# Synovial fluid versus paired blood plasma in human rheumatoid arthritis

Joint fluid and venous blood plasma were collected at the same visit from each of several people with anticitrullinated protein antibody-positive rheumatoid arthritis and compared by label-free mass spectrometry. Because the inflamed synovium lets plasma proteins leak into the joint, differences between the two fluids point to proteins made, released or used up locally in the joint.

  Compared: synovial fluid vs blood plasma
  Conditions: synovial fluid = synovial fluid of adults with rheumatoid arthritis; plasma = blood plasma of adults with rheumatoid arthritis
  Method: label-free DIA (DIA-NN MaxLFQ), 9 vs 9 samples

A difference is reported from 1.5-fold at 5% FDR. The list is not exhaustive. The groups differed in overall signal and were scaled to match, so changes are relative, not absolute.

Of 387 proteins tested, 109 were higher and 56 lower in “synovial fluid” than in “plasma”.

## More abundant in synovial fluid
Symbol	Factor
MMP3	79×
FN1	35×
H4C1	29×
HTRA1	22×
ELANE	19×
FSTL1	15×
TKT	14×
TIMP1	14×
S100A12	9.5×
CAPZA1	9×
PRG4	8.7×
DEFA1/DEFA3	8.4×
CTSG	7.9×
CORO1A	7.8×
ARPC2	7.7×
S100A4	7.3×
BASP1	6.9×
CRTAC1	6.8×
H1-4/H1-3/H1-2	6.4×
PKM	6×
SERPINB1	5.9×
PRTN3	5.9×
FGFBP2	5.9×
LDHA	5.8×
COMP	5.8×
S100A9	5.7×
ARHGDIB	5.7×
PGAM1	5.5×
PRDX5	5.5×
EZR/MSN	5.5×
PCOLCE	5.4×
ISLR	5.4×
LCP1	5.3×
GAPDH	5.3×
LYZ	4.9×
ACTB/ACTG1	4.9×
CD163	4.8×
CD248	4.6×
ACTC1	4.5×
YWHAQ	4.5×
TXN	4.4×
PLTP	4.4×
POTEI/ACTB/ACTG1/…	4.3×
TUBB	4.3×
ALDOA	4.1×
PFN1	3.9×
MSN	3.8×
VIM	3.8×
COTL1	3.8×
ENO1	3.8×
YWHAB	3.7×
MMP2	3.7×
TUBA1A	3.6×
GSTP1	3.6×
CFL1	3.4×
UBB/UBC/RPS27A/…	3.3×
PGD	3.3×
COL6A3	3.2×
POSTN	3.2×
SH3BGRL	3.1×
VCAM1	3.1×
TPM3	3.1×
ACTN4	3.1×
VASP	3×
LTA4H	3×
PGK1	2.9×
CTSD	2.9×
CAMP	2.9×
PPIA	2.9×
GSTO1	2.9×
P4HB	2.8×
YWHAZ	2.8×
RAB35	2.8×
CST3	2.8×
GLIPR2	2.7×
CD44	2.7×
HSPA8	2.7×
LMAN2	2.7×
TGFBI	2.7×
CALM1/CALM2/CALM3	2.6×
ACTR2	2.6×
CFD	2.6×
CLIC1	2.5×
ABI3BP	2.5×
EFEMP1	2.5×
LSP1	2.4×
YWHAE	2.4×
SSC5D	2.4×
CD14	2.4×
LUM	2.3×
LRP1	2.3×
FCGR3B/FCGR3A	2.3×
IGFBP6	2.3×
B2M	2.2×
VCAN	2.2×
PTGDS	2.1×
SH3BGRL3	2×
TNC	2×
HSP90B1	1.9×
CAP1	1.9×
HLA-B	1.9×
TUBA4A	1.9×
THBS4	1.9×
IGFBP4	1.8×
LDHB	1.8×
PROCR	1.7×
RHOA	1.6×
CALR	1.6×
ECM1	1.6×

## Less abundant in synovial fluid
Symbol	Factor
THBS1	13×
C4A/C4B	8.5×
GPI	4.4×
F13A1	4×
RARRES2	4×
F5	3.6×
C4B	3.5×
PROC	3.4×
CFHR5	2.9×
TFRC	2.8×
C1S	2.8×
FGA	2.8×
F9	2.6×
TPM4	2.5×
F7	2.5×
C1R	2.5×
IQGAP1	2.3×
APOC1	2.3×
SERPING1	2.3×
SERPINA10	2.2×
A2M	2.1×
COLEC11	2×
PROZ	2×
C1QA	1.9×
C4BPB	1.9×
C1QB	1.9×
C4BPA	1.9×
PROS1	1.9×
TLN1	1.9×
FBLN1	1.9×
APOC3	1.9×
SERPIND1	1.8×
MASP1	1.8×
C1QC	1.8×
SERPINF2	1.8×
F2	1.7×
APOC4	1.7×
MASP2	1.7×
C3	1.7×
FERMT3	1.7×
CETP	1.7×
ITIH4	1.6×
F10	1.6×
VTN	1.6×
FCN3	1.6×
ITIH2	1.6×
C5	1.6×
C6	1.6×
PCYOX1	1.5×
HABP2	1.5×
FCN2	1.5×
CPN1	1.5×
CPN2	1.5×
C8B	1.5×

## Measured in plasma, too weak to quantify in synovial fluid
Gene	Replicates detected
PF4	9/9
FGL1	8/9

Proteins higher in synovial fluid come from neutrophils (neutrophil elastase, cathepsin G, myeloblastin, defensins, S100A12), from cartilage and synovium (COMP, cartilage acidic protein 1, proteoglycan 4, HTRA1) and include stromelysin-1 (MMP3), reflecting local inflammation and tissue breakdown. Lower levels of coagulation factors, fibrinogen alpha and early complement components (C1q, C1r, C1s, C4) fit consumption by clotting and complement activation within the joint. Platelet factor 4, which was not detected in synovial fluid, and thrombospondin-1 are platelet proteins whose plasma levels partly depend on platelet activation during blood handling.